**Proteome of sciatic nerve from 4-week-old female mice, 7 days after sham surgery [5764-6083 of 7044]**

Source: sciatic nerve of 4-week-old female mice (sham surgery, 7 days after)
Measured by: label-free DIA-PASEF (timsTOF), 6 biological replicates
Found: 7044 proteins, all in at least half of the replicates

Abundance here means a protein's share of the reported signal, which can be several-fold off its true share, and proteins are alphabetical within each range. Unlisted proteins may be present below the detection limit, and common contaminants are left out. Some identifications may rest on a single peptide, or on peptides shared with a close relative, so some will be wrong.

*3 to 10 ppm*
Aasdhppt L-aminoadipate-semialdehyde dehydrogenase-phosphopantetheinyl transferase
Abca2 ATP-binding cassette sub-family A member 2
Abca3 Phospholipid-transporting ATPase ABCA3
Abcb11 Bile salt export pump
Abcd4 Lysosomal cobalamin transporter ABCD4
Abl2 Tyrosine-protein kinase ABL2
Ackr1 Atypical chemokine receptor 1
Acsbg1 Long-chain-fatty-acid--CoA ligase ACSBG1
Acss3 Acyl-CoA synthetase short-chain family member 3, mitochondrial
Actr3b Actin-related protein 3B
Aftph Aftiphilin
Ahr
Alkbh5 RNA demethylase ALKBH5
Amfr E3 ubiquitin-protein ligase AMFR
Ankrd13d Ankyrin repeat domain-containing protein 13D
Ankrd28 Serine/threonine-protein phosphatase 6 regulatory ankyrin repeat subunit A
Ap1g2 AP-1 complex subunit gamma-like 2
Arhgap27 Rho GTPase-activating protein 27
Arhgap30/Arhgap31 Rho GTPase-activating protein 30
Atf7ip Activating transcription factor 7-interacting protein 1
Atg9a Autophagy-related protein 9A
Atp11c Phospholipid-transporting ATPase 11C
Atp2c1 Calcium-transporting ATPase type 2C member 1
Atp7a Copper-transporting ATPase 1
Bak1 Bcl-2 homologous antagonist/killer
Bet1l BET1-like protein
Bin3 Bridging integrator 3
Bloc1s3 Biogenesis of lysosome-related organelles complex 1 subunit 3
Bltp2 Bridge-like lipid transfer protein family member 2
Bod1l Biorientation of chromosomes in cell division protein 1-like 1
Brd2 Bromodomain-containing protein 2
Brd4 Bromodomain-containing protein 4
Camsap3 Calmodulin-regulated spectrin-associated protein 3
Cant1 Soluble calcium-activated nucleotidase 1
Carmil2 Capping protein, Arp2/3 and myosin-I linker protein 2
Casp12 Caspase-12
Ccnd1 G1/S-specific cyclin-D1
Cd276 CD276 antigen
Cd99l2 CD99 antigen-like protein 2
Cdc40 Pre-mRNA-processing factor 17
Cdk2 Cyclin-dependent kinase 2
Cdkal1 Threonylcarbamoyladenosine tRNA methylthiotransferase
Cep41 Centrosomal protein of 41 kDa
Ces1f Carboxylesterase 1F
Cgrrf1 Cell growth regulator with RING finger domain protein 1
Chd1/Chd2/Chd7/… Chromodomain-helicase-DNA-binding protein 1
Chd8 Chromodomain-helicase-DNA-binding protein 8
Chml Rab proteins geranylgeranyltransferase component A 2
Chn2 Beta-chimaerin
Clcn4 H(+)/Cl(-) exchange transporter 4
Clec11a C-type lectin domain family 11 member A
Clgn Calmegin
Cnot10 CCR4-NOT transcription complex subunit 10
Cpeb2 Cytoplasmic polyadenylation element-binding protein 2
Cpne4 Copine-4
Cpne8 Copine-8
Cpsf2 Cleavage and polyadenylation specificity factor subunit 2
Cpt1c Palmitoyl thioesterase CPT1C
Cpxm2 Inactive carboxypeptidase-like protein X2
Crebbp/Ep300 Histone lysine acetyltransferase CREBBP
Csnk1e Casein kinase I isoform epsilon
Ctdspl2 CTD small phosphatase-like protein 2
Custos Protein CUSTOS
Cyld Ubiquitin carboxyl-terminal hydrolase CYLD
Cyp2j6 Cytochrome P450 2J6
Cyp7b1 Cytochrome P450 7B1
Dars2 Aspartate--tRNA ligase, mitochondrial
Dcaf13 DDB1- and CUL4-associated factor 13
Ddx47 Probable ATP-dependent RNA helicase DDX47
Ddx50 ATP-dependent RNA helicase DDX50
Ddx56 Probable ATP-dependent RNA helicase DDX56
Dennd2b DENN domain-containing protein 2B
Dgke Diacylglycerol kinase epsilon
Dkk3 Dickkopf-related protein 3
Dmap1 DNA methyltransferase 1-associated protein 1
Dnajc16 DnaJ homolog subfamily C member 16
Dnajc21 DnaJ homolog subfamily C member 21
Dph7 Diphthine methyltransferase
Dusp12 Dual specificity protein phosphatase 12
Dusp23 Dual specificity protein phosphatase 23
Ebf2 Transcription factor COE2
Eif2d Eukaryotic translation initiation factor 2D
Eif4ebp2 Eukaryotic translation initiation factor 4E-binding protein 2
Eng Endoglin
Enpp5 Ectonucleotide pyrophosphatase/phosphodiesterase family member 5
Eny2 Transcription and mRNA export factor ENY2
Epb41l5 Band 4.1-like protein 5
Ephb6 Ephrin type-B receptor 6
Exd2 Exonuclease 3'-5' domain-containing protein 2
Fam120b Constitutive coactivator of peroxisome proliferator-activated receptor gamma
Fbxo30 F-box only protein 30
Fbxo38 F-box only protein 38
Fcgr3 Low affinity immunoglobulin gamma Fc region receptor III
Fchsd2 F-BAR and double SH3 domains protein 2
Fgd2 FYVE, RhoGEF and PH domain-containing protein 2
Fgfr1op2 FGFR1 oncogene partner 2 homolog
Flrt3 Leucine-rich repeat transmembrane protein FLRT3
Fn3k Fructosamine-3-kinase
Fndc8/Tbcd Fibronectin type III domain-containing protein 8
Foxk1 Forkhead box protein K1
Fra10ac1 Protein FRA10AC1 homolog
Ftsj3 pre-rRNA 2'-O-ribose RNA methyltransferase FTSJ3
Galnt12 Polypeptide N-acetylgalactosaminyltransferase 12
Galnt14/Galnt16 Polypeptide N-acetylgalactosaminyltransferase 14
Gas2l1 GAS2-like protein 1
Gatb Glutamyl-tRNA(Gln) amidotransferase subunit B, mitochondrial
Gcc1 GRIP and coiled-coil domain-containing protein 1
Gemin5 Gem-associated protein 5
Gfod2 Glucose-fructose oxidoreductase domain-containing protein 2
Ggact Gamma-glutamylaminecyclotransferase
Gid8 Glucose-induced degradation protein 8 homolog
Gkap1 G kinase-anchoring protein 1
Glmp Glycosylated lysosomal membrane protein
Gpn3 GPN-loop GTPase 3
Gpr89 Golgi pH regulator
Habp4 Intracellular hyaluronan-binding protein 4
Hddc3 Guanosine-3',5'-bis(diphosphate) 3'-pyrophosphohydrolase MESH1
Heatr3 HEAT repeat-containing protein 3
Homer1 Homer protein homolog 1
Hscb Iron-sulfur cluster co-chaperone protein HscB
Ifih1 Interferon-induced helicase C domain-containing protein 1
Ifnar2 Interferon alpha/beta receptor 2
Igkv9-120 Immunoglobulin kappa chain variable 9-120
Iglc2/Iglc3 Ig lambda-2 chain C region
Il33 Interleukin-33
Insc Protein inscuteable homolog
Ints4 Integrator complex subunit 4
Ints7 Integrator complex subunit 7
Irak1 Interleukin-1 receptor-associated kinase 1
Irs1 Insulin receptor substrate 1
Isg20l2 Interferon-stimulated 20 kDa exonuclease-like 2
Itga11 Integrin alpha-11
Itga9 Integrin alpha-9
Jam2 Junctional adhesion molecule B
Kcnj10 ATP-sensitive inward rectifier potassium channel 10
Kctd21 BTB/POZ domain-containing protein KCTD21
Keap1 Kelch-like ECH-associated protein 1
Khdrbs3 KH domain-containing, RNA-binding, signal transduction-associated protein 3
Kiaa2013 Uncharacterized protein KIAA2013
Klf13 Krueppel-like factor 13
Krt7 Keratin, type II cytoskeletal 7
Larp4 La-related protein 4
Larp4b La-related protein 4B
Ldhd Probable D-lactate dehydrogenase, mitochondrial
Leprotl1 Leptin receptor overlapping transcript-like 1
Lgi4 Leucine-rich repeat LGI family member 4
Lrrc20 Leucine-rich repeat-containing protein 20
Lrrc8d Volume-regulated anion channel subunit LRRC8D
Lrrtm4 Leucine-rich repeat transmembrane neuronal protein 4
Map3k20 Mitogen-activated protein kinase kinase kinase 20
Map4k2 Mitogen-activated protein kinase kinase kinase kinase 2
Map4k3 Mitogen-activated protein kinase kinase kinase kinase 3
Marveld1 MARVEL domain-containing protein 1
Mau2 MAU2 chromatid cohesion factor homolog
Mbnl2 Muscleblind-like protein 2
Mcl1 Induced myeloid leukemia cell differentiation protein Mcl-1 homolog
Mgrn1 E3 ubiquitin-protein ligase MGRN1
Mical2 [F-actin]-monooxygenase MICAL2
Mmtag2 Multiple myeloma tumor-associated protein 2 homolog
Mob3b MOB kinase activator 3B
Morf4l1 Mortality factor 4-like protein 1
Mrpl10 Large ribosomal subunit protein uL10m
Mrpl11 Large ribosomal subunit protein uL11m
Mrpl30 Large ribosomal subunit protein uL30m
Mrpl34 Large ribosomal subunit protein bL34m
Mrps7 Small ribosomal subunit protein uS7m
Msh2 DNA mismatch repair protein Msh2
Mtus1 Microtubule-associated tumor suppressor 1 homolog
Nab2 NGFI-A-binding protein 2
Nat8l N-acetylaspartate synthetase
Nectin1 Nectin-1
Neo1 Neogenin
Nfya Nuclear transcription factor Y subunit alpha
Nhsl2 NHS-like protein 2
Nkain2 Sodium/potassium-transporting ATPase subunit beta-1-interacting protein 2
Nmd3 60S ribosomal export protein NMD3
Nme7 Nucleoside diphosphate kinase homolog 7
Nmt2 Glycylpeptide N-tetradecanoyltransferase 2
Nol11 Nucleolar protein 11
Nr2c2ap Nuclear receptor 2C2-associated protein
Nrf1 Nuclear respiratory factor 1
Nrn1 Neuritin
Nsa2 Ribosome biogenesis protein NSA2 homolog
Ntaq1 Protein N-terminal glutamine amidohydrolase
Ntpcr Cancer-related nucleoside-triphosphatase homolog
Ntrk2 BDNF/NT-3 growth factors receptor
Nudt7 Peroxisomal coenzyme A diphosphatase NUDT7
Nxt2 NTF2-related export protein 2
Oard1 ADP-ribose glycohydrolase OARD1
Olfm1 Noelin
Osbpl5/Osbpl8 Oxysterol-binding protein-related protein 5
Ovca2 Esterase OVCA2
Parg Poly(ADP-ribose) glycohydrolase
Patl1 Protein PAT1 homolog 1
Pcdh15 Protocadherin-15
Pde4dip Myomegalin
Phactr4 Phosphatase and actin regulator 4
Phip PH-interacting protein
Phkg2 Phosphorylase b kinase gamma catalytic chain, liver/testis isoform
Pid1 PTB-containing, cubilin and LRP1-interacting protein
Pih1d1 PIH1 domain-containing protein 1
Pik3ap1 Phosphoinositide 3-kinase adapter protein 1
Pikfyve 1-phosphatidylinositol 3-phosphate 5-kinase
Pip5k1a Phosphatidylinositol 4-phosphate 5-kinase type-1 alpha
Podxl Podocalyxin
Pogz Pogo transposable element with ZNF domain
Polr2l DNA-directed RNA polymerases I, II, and III subunit RPABC5
Porcn Protein-serine O-palmitoleoyltransferase porcupine
Ppfibp2 Liprin-beta-2
Ppil2 RING-type E3 ubiquitin-protein ligase PPIL2
Ppp1r13b Apoptosis-stimulating of p53 protein 1
Ppp4r4 Serine/threonine-protein phosphatase 4 regulatory subunit 4
Prkx cAMP-dependent protein kinase catalytic subunit PRKX
Prmt9 Protein arginine N-methyltransferase 9
Pros1 Vitamin K-dependent protein S
Prpf39 Pre-mRNA-processing factor 39
Prr15 Proline-rich protein 15
Ptk2b Protein-tyrosine kinase 2-beta
Ptpn2 Tyrosine-protein phosphatase non-receptor type 2
Qpctl Glutaminyl-peptide cyclotransferase-like protein
Qrsl1 Glutamyl-tRNA(Gln) amidotransferase subunit A, mitochondrial
Qsox2 Sulfhydryl oxidase 2
Qtrt1 Queuine tRNA-ribosyltransferase catalytic subunit 1
Rab3ip Rab-3A-interacting protein
Rbbp6 E3 ubiquitin-protein ligase RBBP6
Rbms2 RNA-binding motif, single-stranded-interacting protein 2
Rce1 CAAX prenyl protease 2
Ret Proto-oncogene tyrosine-protein kinase receptor Ret
Rfc3 Replication factor C subunit 3
Rfc5 Replication factor C subunit 5
Rin3 Ras and Rab interactor 3
Riok3 Serine/threonine-protein kinase RIO3
Ripor1 Rho family-interacting cell polarization regulator 1
Rmdn2 Regulator of microtubule dynamics protein 2
Rnasel 2-5A-dependent ribonuclease
Rnaset2a/Rnaset2b Ribonuclease T2-A
Rnf31 E3 ubiquitin-protein ligase RNF31
Rprd2 Regulation of nuclear pre-mRNA domain-containing protein 2
Rrm2/Rrm2b Ribonucleoside-diphosphate reductase subunit M2
Rrp12 RRP12-like protein
Rrp8 Ribosomal RNA-processing protein 8
S1pr2 Sphingosine 1-phosphate receptor 2
S1pr3 Sphingosine 1-phosphate receptor 3
Scaf4/Scaf8 SR-related and CTD-associated factor 4
Scn10a/Scn5a/Scn9a Sodium channel protein type 10 subunit alpha
Senp3 Sentrin-specific protease 3
Senp7 Sentrin-specific protease 7
Sirt1 NAD-dependent protein deacetylase sirtuin-1
Slc25a15 Mitochondrial ornithine transporter 1
Slc31a1 High affinity copper uptake protein 1
Slc39a10 Zinc transporter ZIP10
Slc43a2 Large neutral amino acids transporter small subunit 4
Slc4a2 Anion exchange protein 2
Slc7a14 Solute carrier family 7 member 14
Smarcal1 SWI/SNF-related matrix-associated actin-dependent regulator of chromatin subfamily A-like protein 1
Snrk SNF-related serine/threonine-protein kinase
Snx13 Sorting nexin-13
Snx14 Sorting nexin-14
Spire1 Protein spire homolog 1
Srp19 Signal recognition particle 19 kDa protein
St6galnac1 Alpha-N-acetylgalactosaminide alpha-2,6-sialyltransferase 1
Stk19
Stxbp5l Syntaxin-binding protein 5-like
Sv2b Synaptic vesicle glycoprotein 2B
Syf2 Pre-mRNA-splicing factor SYF2
Syt1 Synaptotagmin-1
Sytl2 Synaptotagmin-like protein 2
Tac1 Protachykinin-1
Tanc1 Protein TANC1
Taok2 Serine/threonine-protein kinase TAO2
Tbc1d20 TBC1 domain family member 20
Tbp TATA-box-binding protein
Tbpl1 TATA box-binding protein-like 1
Tcp11l2 T-complex protein 11-like protein 2
Tdrp Testis development-related protein
Terf2 Telomeric repeat-binding factor 2
Tgfbr1 TGF-beta receptor type-1
Tgfbrap1 Transforming growth factor-beta receptor-associated protein 1
Thoc7 THO complex subunit 7 homolog
Tifa TRAF-interacting protein with FHA domain-containing protein A
Timm10b Mitochondrial import inner membrane translocase subunit Tim10 B
Timm22 Mitochondrial import inner membrane translocase subunit Tim22
Timm8a1/Timm8a2 Mitochondrial import inner membrane translocase subunit Tim8 A
Tlcd4 TLC domain-containing protein 4
Tmed8 Protein TMED8
Tmem126b Complex I assembly factor TMEM126B, mitochondrial
Tmem143 Transmembrane protein 143
Tmem222 Transmembrane protein 222
Tmem233 Transmembrane protein 233
Tmem40 Transmembrane protein 40
Tmem63c Osmosensitive cation channel TMEM63C
Trak1 Trafficking kinesin-binding protein 1
Tram2 Translocating chain-associated membrane protein 2
Trim21 E3 ubiquitin-protein ligase TRIM21
Trmt5 tRNA (guanine(37)-N(1))-methyltransferase
Tssc4 U5 small nuclear ribonucleoprotein TSSC4
Ttc28 Tetratricopeptide repeat protein 28
Ttc7a Tetratricopeptide repeat protein 7A
Ttyh2 Protein tweety homolog 2
Tubgcp4 Gamma-tubulin complex component 4
Tyk2 Non-receptor tyrosine-protein kinase TYK2
Upf2 Regulator of nonsense transcripts 2
Usp40 Ubiquitin carboxyl-terminal hydrolase 40
Vars2 Valine--tRNA ligase, mitochondrial
Vrk3 Serine/threonine-protein kinase VRK3
Wars2 Tryptophan--tRNA ligase, mitochondrial
Wdsub1 WD repeat, SAM and U-box domain-containing protein 1
Wipf2 WAS/WASL-interacting protein family member 2
Wrnip1 ATPase WRNIP1
Xiap E3 ubiquitin-protein ligase XIAP
Yipf3 Protein YIPF3
Yipf6 Protein YIPF6
Ythdc2 3'-5' RNA helicase YTHDC2
Zc3h18 Zinc finger CCCH domain-containing protein 18
Zc3h4 Zinc finger CCCH domain-containing protein 4
Zdhhc2 Palmitoyltransferase ZDHHC2
Zdhhc8 Palmitoyltransferase ZDHHC8
Zmynd11 Zinc finger MYND domain-containing protein 11
Znf148 Zinc finger protein 148
Zswim8 Zinc finger SWIM domain-containing protein 8